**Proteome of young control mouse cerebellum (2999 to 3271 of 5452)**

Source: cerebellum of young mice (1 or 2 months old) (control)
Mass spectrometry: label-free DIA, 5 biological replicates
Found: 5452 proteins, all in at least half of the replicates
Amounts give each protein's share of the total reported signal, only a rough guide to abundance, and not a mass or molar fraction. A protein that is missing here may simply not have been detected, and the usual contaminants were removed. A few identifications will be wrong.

rank	gene	name	amount (ppm)	seen_in
2999	Rgs7bp	Regulator of G-protein signaling 7-binding protein	26	5/5
3000	Arvcf	Splicing regulator ARVCF	26	5/5
3001	Ptprn2	Receptor-type tyrosine-protein phosphatase N2	26	5/5
3002	Ttll12	Tubulin--tyrosine ligase-like protein 12	26	5/5
3003	Arap1	Arf-GAP with Rho-GAP domain, ANK repeat and PH domain-containing protein 1	26	5/5
3004	Msh6	DNA mismatch repair protein Msh6	26	5/5
3005	Larp1	La-related protein 1	26	5/5
3006	Hm13	Signal peptide peptidase	26	5/5
3007	Flii	Protein flightless-1 homolog	26	5/5
3008	Ap3m1	AP-3 complex subunit mu-1	26	5/5
3009	Pomgnt2	Protein O-linked-mannose beta-1,4-N-acetylglucosaminyltransferase 2	26	5/5
3010	Mrpl58	Large ribosomal subunit protein mL62	26	5/5
3011	Ptpmt1	Phosphatidylglycerophosphatase and protein-tyrosine phosphatase 1	26	5/5
3012	Pde1c	Dual specificity calcium/calmodulin-dependent 3',5'-cyclic nucleotide phosphodiesterase 1C	26	5/5
3013	Fads6	Fatty acid desaturase 6	26	5/5
3014	Ptpra	Receptor-type tyrosine-protein phosphatase alpha	26	5/5
3015	Dennd5a	DENN domain-containing protein 5A	26	5/5
3016	Rbm4b	RNA-binding protein 4B	26	5/5
3017	Slc22a4	Solute carrier family 22 member 4	26	5/5
3018	Dctn6	Dynactin subunit 6	26	5/5
3019	Hdac4	Histone deacetylase 4	26	5/5
3020	Lztfl1	Leucine zipper transcription factor-like protein 1	26	5/5
3021	Cdh7	Cadherin-7	26	5/5
3022	Stmn3	Stathmin-3	26	5/5
3023	Dnajc8	DnaJ homolog subfamily C member 8	26	5/5
3024	Fam107a	Actin-associated protein FAM107A	26	5/5
3025	Smarcal1	SWI/SNF-related matrix-associated actin-dependent regulator of chromatin subfamily A-like protein 1	26	5/5
3026	Tbce	Tubulin-specific chaperone E	26	5/5
3027	Uqcc3	Ubiquinol-cytochrome-c reductase complex assembly factor 3	26	5/5
3028	Slc25a29	Mitochondrial basic amino acids transporter	26	5/5
3029	Gigyf2	GRB10-interacting GYF protein 2	26	5/5
3030	Tmem177	Transmembrane protein 177	25	5/5
3031	Acsf3	Malonate--CoA ligase ACSF3, mitochondrial	25	5/5
3032	Armcx3	Armadillo repeat-containing X-linked protein 3	25	5/5
3033	H2ax	Histone H2AX	25	5/5
3034	Rwdd1	RWD domain-containing protein 1	25	5/5
3035	Camkk1	Calcium/calmodulin-dependent protein kinase kinase 1	25	5/5
3036	Trappc12	Trafficking protein particle complex subunit 12	25	5/5
3037	Rbm26	RNA-binding protein 26	25	5/5
3038	Kng1	Kininogen-1	25	5/5
3039	Sash1	SAM and SH3 domain-containing protein 1	25	5/5
3040	Ehmt2	Histone-lysine N-methyltransferase EHMT2	25	5/5
3041	Ube3b	Ubiquitin-protein ligase E3B	25	5/5
3042	Vps8	Vacuolar protein sorting-associated protein 8 homolog	25	5/5
3043	Exoc1	Exocyst complex component 1	25	5/5
3044	Mcee	Methylmalonyl-CoA epimerase, mitochondrial	25	5/5
3045	Srsf10	Serine/arginine-rich splicing factor 10	25	5/5
3046	Inpp5e	Phosphatidylinositol polyphosphate 5-phosphatase type IV	25	5/5
3047	Tk2	Thymidine kinase 2, mitochondrial	25	5/5
3048	Sh3kbp1	SH3 domain-containing kinase-binding protein 1	25	5/5
3049	Gtpbp1	GTP-binding protein 1	25	5/5
3050	Gamt	Guanidinoacetate N-methyltransferase	25	5/5
3051	Chordc1	Cysteine and histidine-rich domain-containing protein 1	25	5/5
3052	Wdr54	WD repeat-containing protein 54	25	5/5
3053	Trabd	TraB domain-containing protein	25	5/5
3054	Cyfip2	Cytoplasmic FMR1-interacting protein 2	25	5/5
3055	Afg1l	AFG1-like ATPase	25	5/5
3056	Cfdp1	Craniofacial development protein 1	25	5/5
3057	Fam234a	Protein FAM234A	25	5/5
3058	Larp7	La-related protein 7	25	5/5
3059	Plxna1	Plexin-A1	25	5/5
3060	Sestd1	SEC14 domain and spectrin repeat-containing protein 1	25	5/5
3061	Apba2	Amyloid-beta A4 precursor protein-binding family A member 2	25	5/5
3062	Nup54	Nuclear pore complex protein Nup54	25	5/5
3063	Mri1	Methylthioribose-1-phosphate isomerase	25	5/5
3064	Sacs	Sacsin	25	5/5
3065	Lsm1	U6 snRNA-associated Sm-like protein LSm1	25	5/5
3066	Dpf3	Zinc finger protein DPF3	25	5/5
3067	Prrt1	Proline-rich transmembrane protein 1	25	5/5
3068	Rit2	GTP-binding protein Rit2	25	5/5
3069	Akap10	A-kinase anchor protein 10, mitochondrial	25	5/5
3070	Stk11	Serine/threonine-protein kinase STK11	25	5/5
3071	Yap1	Transcriptional coactivator YAP1	25	5/5
3072	Mrpl17	Large ribosomal subunit protein bL17m	25	5/5
3073	Pik3c3	Phosphatidylinositol 3-kinase catalytic subunit type 3	25	5/5
3074	Mrpl2	Large ribosomal subunit protein uL2m	25	5/5
3075	Mrpl3	Large ribosomal subunit protein uL3m	25	5/5
3076	Polb	DNA polymerase beta	25	5/5
3077	C3	Complement C3	25	5/5
3078	Iah1	Isoamyl acetate-hydrolyzing esterase 1 homolog	25	5/5
3079	Mrps16	Small ribosomal subunit protein bS16m	25	5/5
3080	Cdr2l	Cerebellar degeneration-related protein 2-like	25	5/5
3081	Slitrk1	SLIT and NTRK-like protein 1	25	5/5
3082	Lamb1	Laminin subunit beta-1	24	5/5
3083	Gmppa	Mannose-1-phosphate guanylyltransferase regulatory subunit alpha	24	5/5
3084	Cdkn2aip	CDKN2A-interacting protein	24	5/5
3085	Sec14l1	SEC14-like protein 1	24	5/5
3086	Ubfd1	Ubiquitin domain-containing protein UBFD1	24	5/5
3087	Kcna6	Potassium voltage-gated channel subfamily A member 6	24	5/5
3088	Fam136a	Protein FAM136A	24	5/5
3089	Tanc2	Protein TANC2	24	5/5
3090	Garnl3	GTPase-activating Rap/Ran-GAP domain-like protein 3	24	5/5
3091	Sphk2	Sphingosine kinase 2	24	5/5
3092	Strip1	Striatin-interacting protein 1	24	5/5
3093	Rprd1b	Regulation of nuclear pre-mRNA domain-containing protein 1B	24	5/5
3094	Dnajc3	DnaJ homolog subfamily C member 3	24	5/5
3095	Abtb3	Ankyrin repeat- and BTB/POZ domain-containing protein 3	24	5/5
3096	Timm8b	Mitochondrial import inner membrane translocase subunit Tim8 B	24	5/5
3097	Qrsl1	Glutamyl-tRNA(Gln) amidotransferase subunit A, mitochondrial	24	5/5
3098	Arfgap3	ADP-ribosylation factor GTPase-activating protein 3	24	5/5
3099	Phyhd1	Phytanoyl-CoA dioxygenase domain-containing protein 1	24	5/5
3100	Pdcl	Phosducin-like protein	24	5/5
3101	Mgst3	Glutathione S-transferase 3, mitochondrial	24	5/5
3102	Sec62	Translocation protein SEC62	24	5/5
3103	Slc12a6	Solute carrier family 12 member 6	24	5/5
3104	Stxbp3	Syntaxin-binding protein 3	24	5/5
3105	D17h6s53e	Uncharacterized protein C6orf47 homolog	24	5/5
3106	Ewsr1	RNA-binding protein EWS	24	5/5
3107	Spart	Spartin	24	5/5
3108	Fzd7	Frizzled-7	24	5/5
3109	Vps28	Vacuolar protein sorting-associated protein 28 homolog	24	5/5
3110	Ruvbl2	RuvB-like 2	24	5/5
3111	Cdc37l1	Hsp90 co-chaperone Cdc37-like 1	24	5/5
3112	Comtd1	Catechol O-methyltransferase domain-containing protein 1	24	5/5
3113	Herc4	Probable E3 ubiquitin-protein ligase HERC4	24	5/5
3114	Sos1	Son of sevenless homolog 1	24	5/5
3115	Mogs	Mannosyl-oligosaccharide glucosidase	24	5/5
3116	Map2k7	Dual specificity mitogen-activated protein kinase kinase 7	24	5/5
3117	Jund	Transcription factor JunD	24	5/5
3118	Pgm3	Phosphoacetylglucosamine mutase	24	5/5
3119	Ppox	Protoporphyrinogen oxidase	24	5/5
3120	Nt5c3a	Cytosolic 5'-nucleotidase 3A	24	5/5
3121	Ncs1	Neuronal calcium sensor 1	24	5/5
3122	Copz1	Coatomer subunit zeta-1	24	5/5
3123	Usp10	Ubiquitin carboxyl-terminal hydrolase 10	24	5/5
3124	Brcc3	Lys-63-specific deubiquitinase BRCC36	24	5/5
3125	Emc7	Endoplasmic reticulum membrane protein complex subunit 7	24	5/5
3126	Vti1b	Vesicle transport through interaction with t-SNAREs homolog 1B	24	5/5
3127	Oxsm	3-oxoacyl-[acyl-carrier-protein] synthase, mitochondrial	24	5/5
3128	Cutc	Copper homeostasis protein cutC homolog	24	5/5
3129	Pik3r4	Phosphoinositide 3-kinase regulatory subunit 4	24	5/5
3130	Wipf3	WAS/WASL-interacting protein family member 3	24	5/5
3131	Foxk2	Forkhead box protein K2	24	5/5
3132	Rpa2	Replication protein A 32 kDa subunit	24	5/5
3133	Niban2	Protein Niban 2	24	5/5
3134	Kifap3	Kinesin-associated protein 3	24	5/5
3135	Cdc23	Cell division cycle protein 23 homolog	24	5/5
3136	Chga	Chromogranin-A	24	5/5
3137	Zwint	Outer kinetochore KNL1 complex subunit ZWINT	24	5/5
3138	Usp47	Ubiquitin carboxyl-terminal hydrolase 47	24	5/5
3139	Pbxip1	Pre-B-cell leukemia transcription factor-interacting protein 1	24	5/5
3140	Sec23b	Protein transport protein Sec23B	24	5/5
3141	Ppp1r12c	Protein phosphatase 1 regulatory subunit 12C	24	5/5
3142	Itgb8	Integrin beta-8	24	5/5
3143	Luzp1	Leucine zipper protein 1	24	5/5
3144	Inpp5f	Phosphatidylinositide phosphatase SAC2	24	5/5
3145	Bcr	Breakpoint cluster region protein	24	5/5
3146	Skic8	Superkiller complex protein 8	24	5/5
3147	Susd2	Sushi domain-containing protein 2	24	5/5
3148	Srsf9	Serine/arginine-rich splicing factor 9	24	5/5
3149	Myom3	Myomesin-3	24	5/5
3150	Mrpl13	Large ribosomal subunit protein uL13m	24	5/5
3151	Sco2	Protein SCO2 homolog, mitochondrial	24	5/5
3152	Fam107b	Protein FAM107B	24	5/5
3153	Pde5a	cGMP-specific 3',5'-cyclic phosphodiesterase	24	5/5
3154	Prex2	Phosphatidylinositol 3,4,5-trisphosphate-dependent Rac exchanger 2 protein	24	5/5
3155	Git2	ARF GTPase-activating protein GIT2	24	5/5
3156	Pds5a	Sister chromatid cohesion protein PDS5 homolog A	24	5/5
3157	Acox1	Peroxisomal acyl-coenzyme A oxidase 1	24	5/5
3158	Adgrl1	Adhesion G protein-coupled receptor L1	24	5/5
3159	Gripap1	GRIP1-associated protein 1	24	5/5
3160	Lrrc20	Leucine-rich repeat-containing protein 20	24	5/5
3161	Stau1	Double-stranded RNA-binding protein Staufen homolog 1	24	5/5
3162	Ppwd1	Peptidylprolyl isomerase domain and WD repeat-containing protein 1	24	5/5
3163	Adar	Double-stranded RNA-specific adenosine deaminase	24	5/5
3164	Cit	Citron Rho-interacting kinase	24	5/5
3165	Casp3	Caspase-3	23	5/5
3166	Elfn2	Protein phosphatase 1 regulatory subunit 29	23	5/5
3167	Dusp28	Dual specificity phosphatase 28	23	5/5
3168	Fbxl15	F-box/LRR-repeat protein 15	23	5/5
3169	Vma22	Vacuolar ATPase assembly protein VMA22	23	5/5
3170	Flad1	FAD synthase	23	5/5
3171	Magee1	Melanoma-associated antigen E1	23	5/5
3172	Hccs	Holocytochrome c-type synthase	23	5/5
3173	Ipo9	Importin-9	23	5/5
3174	Cacna2d3	Voltage-dependent calcium channel subunit alpha-2/delta-3	23	5/5
3175	Setd3	Actin-histidine N-methyltransferase	23	5/5
3176	Cnot3	CCR4-NOT transcription complex subunit 3	23	5/5
3177	Ubxn7	UBX domain-containing protein 7	23	5/5
3178	Cpt1a	Carnitine O-palmitoyltransferase 1, liver isoform	23	5/5
3179	Washc5	WASH complex subunit 5	23	5/5
3180	Ppp1r8	Nuclear inhibitor of protein phosphatase 1	23	5/5
3181	Sord	Sorbitol dehydrogenase	23	5/5
3182	Parp1	Poly [ADP-ribose] polymerase 1	23	5/5
3183	Serpinc1	Antithrombin-III	23	5/5
3184	Esyt1	Extended synaptotagmin-1	23	5/5
3185	Snrk	SNF-related serine/threonine-protein kinase	23	5/5
3186	Mrps5	Small ribosomal subunit protein uS5m	23	5/5
3187	Oxa1l	Mitochondrial inner membrane protein OXA1L	23	5/5
3188	Mug1	Murinoglobulin-1	23	5/5
3189	Nap1l5	Nucleosome assembly protein 1-like 5	23	5/5
3190	Tmed8	Protein TMED8	23	5/5
3191	Raver1	Ribonucleoprotein PTB-binding 1	23	5/5
3192	Rabgef1	Rab5 GDP/GTP exchange factor	23	5/5
3193	Arid1a	AT-rich interactive domain-containing protein 1A	23	5/5
3194	Ubash3b	Ubiquitin-associated and SH3 domain-containing protein B	23	5/5
3195	Scrn2	Secernin-2	23	5/5
3196	Hspbp1	Hsp70-binding protein 1	23	5/5
3197	Anpep	Aminopeptidase N	23	5/5
3198	Ric8a	Chaperone Ric-8A	23	5/5
3199	Fyttd1	UAP56-interacting factor	23	5/5
3200	Trhde	Thyrotropin-releasing hormone-degrading ectoenzyme	23	5/5
3201	S1pr1	Sphingosine 1-phosphate receptor 1	23	5/5
3202	Jph3	Junctophilin-3	23	5/5
3203	Dock3	Dedicator of cytokinesis protein 3	23	5/5
3204	Cog2	Conserved oligomeric Golgi complex subunit 2	23	5/5
3205	Ccs	Copper chaperone for superoxide dismutase	23	5/5
3206	Mtmr7	Phosphatidylinositol-3-phosphate phosphatase MTMR7	23	5/5
3207	Ergic3	Endoplasmic reticulum-Golgi intermediate compartment protein 3	23	5/5
3208	Zyg11b	Protein zyg-11 homolog B	23	5/5
3209	Fth1	Ferritin heavy chain	23	5/5
3210	Cpt1c	Palmitoyl thioesterase CPT1C	23	5/5
3211	Tcp11l1	T-complex protein 11-like protein 1	23	5/5
3212	Pdxk	Pyridoxal kinase	23	5/5
3213	Fig4	Polyphosphoinositide phosphatase	23	5/5
3214	Nol3	Nucleolar protein 3	23	5/5
3215	Bcam	Basal cell adhesion molecule	23	5/5
3216	Coro2a	Coronin-2A	23	5/5
3217	Zfyve1	Zinc finger FYVE domain-containing protein 1	23	5/5
3218	Ccsap	Centriole, cilia and spindle-associated protein	23	5/5
3219	Tsc22d1	TSC22 domain family protein 1	23	5/5
3220	Rdh13	Retinol dehydrogenase 13	23	5/5
3221	Prrc2b	Protein PRRC2B	23	5/5
3222	Oard1	ADP-ribose glycohydrolase OARD1	23	5/5
3223	Ttc9	Tetratricopeptide repeat protein 9A	23	5/5
3224	Crip2	Cysteine-rich protein 2	23	4/5
3225	Q8C3W1	Uncharacterized protein C1orf198 homolog	23	5/5
3226	Clvs1	Clavesin-1	23	5/5
3227	Poldip3	Polymerase delta-interacting protein 3	23	5/5
3228	Cryzl1	Quinone oxidoreductase-like protein 1	23	5/5
3229	Cpm	Carboxypeptidase M	23	5/5
3230	Nme7	Nucleoside diphosphate kinase homolog 7	23	5/5
3231	Pde1b	Dual specificity calcium/calmodulin-dependent 3',5'-cyclic nucleotide phosphodiesterase 1B	23	5/5
3232	Stard10	START domain-containing protein 10	23	5/5
3233	Nup155	Nuclear pore complex protein Nup155	23	5/5
3234	Scrg1	Scrapie-responsive protein 1	23	5/5
3235	Slirp	SRA stem-loop-interacting RNA-binding protein, mitochondrial	23	5/5
3236	Mfn1	Mitofusin-1	23	5/5
3237	Rbm5	RNA-binding protein 5	23	5/5
3238	Ptk7	Inactive tyrosine-protein kinase 7	22	5/5
3239	Lzts2	Leucine zipper putative tumor suppressor 2	22	5/5
3240	Gatad2b	Transcriptional repressor p66-beta	22	5/5
3241	Mtnd4	NADH-ubiquinone oxidoreductase chain 4	22	4/5
3242	Exoc6b	Exocyst complex component 6B	22	5/5
3243	Wnk1	Serine/threonine-protein kinase WNK1	22	5/5
3244	Usp19	Ubiquitin carboxyl-terminal hydrolase 19	22	5/5
3245	Dcaf11	DDB1- and CUL4-associated factor 11	22	5/5
3246	Tnks1bp1	182 kDa tankyrase-1-binding protein	22	5/5
3247	Tbc1d4	TBC1 domain family member 4	22	5/5
3248	Ube4a	Ubiquitin conjugation factor E4 A	22	5/5
3249	Larp4b	La-related protein 4B	22	5/5
3250	Abcd2	ATP-binding cassette sub-family D member 2	22	5/5
3251	Yars2	Tyrosine--tRNA ligase, mitochondrial	22	5/5
3252	Tesc	Calcineurin B homologous protein 3	22	5/5
3253	Polr1c	DNA-directed RNA polymerases I and III subunit RPAC1	22	5/5
3254	Rras2	Ras-related protein R-Ras2	22	5/5
3255	Abhd10	Palmitoyl-protein thioesterase ABHD10, mitochondrial	22	5/5
3256	Rlig1	RNA ligase 1	22	5/5
3257	Vamp7	Vesicle-associated membrane protein 7	22	5/5
3258	Nop58	Nucleolar protein 58	22	5/5
3259	Dner	Delta and Notch-like epidermal growth factor-related receptor	22	5/5
3260	Fat3	Protocadherin Fat 3	22	5/5
3261	Fbxl16	F-box/LRR-repeat protein 16	22	5/5
3262	Nup58	Nucleoporin p58/p45	22	5/5
3263	Rnf114	E3 ubiquitin-protein ligase RNF114	22	5/5
3264	Gbe1	1,4-alpha-glucan-branching enzyme	22	5/5
3265	Zdhhc5	Palmitoyltransferase ZDHHC5	22	5/5
3266	Kirrel3	Kin of IRRE-like protein 3	22	5/5
3267	Acp1	Low molecular weight phosphotyrosine protein phosphatase	22	5/5
3268	Mapk9	Mitogen-activated protein kinase 9	22	5/5
3269	Ccdc93	Coiled-coil domain-containing protein 93	22	5/5
3270	Atxn1	Ataxin-1	22	5/5
3271	Serpina1a	Alpha-1-antitrypsin 1-1	22	5/5